Light-dependent photo-proximity labeling around GRID2 in living mouse cerebellum (labeling reagent 1, 100 mA)

A nanobody against the glutamate receptor delta-2 subunit (GRID2), carrying a photosensitizer, was delivered to the mouse cerebellum. A biotinylated labeling reagent was injected, and the region was irradiated so that proteins close to the photosensitizer became tagged. Biotinylated proteins were then enriched from the tissue. Irradiated cerebellum is compared with cerebellum that received the same reagents but no light. GRID2 sits at parallel fibre to Purkinje cell synapses, where it binds cerebellin-1, which in turn binds presynaptic neurexin.

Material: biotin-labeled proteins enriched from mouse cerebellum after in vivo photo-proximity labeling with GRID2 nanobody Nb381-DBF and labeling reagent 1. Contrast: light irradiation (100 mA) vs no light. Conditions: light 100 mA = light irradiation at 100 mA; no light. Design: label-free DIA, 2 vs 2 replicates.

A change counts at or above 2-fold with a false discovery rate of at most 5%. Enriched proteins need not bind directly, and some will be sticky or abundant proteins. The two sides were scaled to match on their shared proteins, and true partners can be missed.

Of 2407 proteins compared, 46 were enriched.

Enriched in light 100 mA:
Grid2: 10×, 2/2 agree; Grm4: 9.4×, 2/2 agree; Nrxn2: 7.7×, 2/2 agree; Thy1: 7.6×, 2/2 agree; Cacna2d2: 7×, 2/2 agree; Grm6: 6.2×, 2/2 agree; Gria3: 5.7×, 2/2 agree; Nrxn1: 5.4×, 2/2 agree; Cbln3: 5.3×, 2/2 agree; Cbln1: 4.4×, 2/2 agree; Olfm1: 4×, 2/2 agree; Igsf21: 3.8×, 2/2 agree; Syt3: 3.2×, 2/2 agree; Tmem132a: 3×, 2/2 agree; Baiap2: 2.9×, 2/2 agree; Nrcam: 2.8×, 2/2 agree; Nlgn2: 2.8×, 2/2 agree; Ptprd: 2.5×, 2/2 agree; Shisa6: 2.5×, 2/2 agree; Gria2: 2.5×, 2/2 agree; Ptprs: 2.4×, 2/2 agree; Gabbr1: 2.4×, 2/2 agree; Ntrk3: 2.4×, 2/2 agree.
Adgrb3: 2.3×, 2/2 agree; Asah1: 2.3×, 2/2 agree; Kit: 2.3×, 2/2 agree; Lrrc4b: 2.2×, 2/2 agree; Bsg: 2.2×, 2/2 agree; Gabbr2: 2.2×, 2/2 agree; Arhgef33: 2.2×, 2/2 agree; Shank1: 2.1×, 2/2 agree; Mcam: 2.1×, 2/2 agree; Prkca: 2.1×, 2/2 agree; Cacybp: 2.1×, 2/2 agree; Tpp1: 2.1×, 2/2 agree; Shank2: 2.1×, 2/2 agree; Tenm1: 2×, 2/2 agree; Grid2ip: 2×, 2/2 agree.

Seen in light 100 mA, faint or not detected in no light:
Thsd7a: 2/2 replicates; Katnb1: 2/2 replicates; Itga3: 2/2 replicates; Itgb1: 2/2 replicates; Ca10: 2/2 replicates; Aip: 2/2 replicates; Trhde: 2/2 replicates; Cdh2: 2/2 replicates.

GRID2 itself leads the list, and its trans-synaptic partners neurexin-1 and -2 and cerebellins 1 and 3 are also enriched. The presynaptic metabotropic glutamate receptor Grm4 and the calcium channel subunit Cacna2d2 are also strongly enriched. All of these are proteins of the parallel fibre synapse.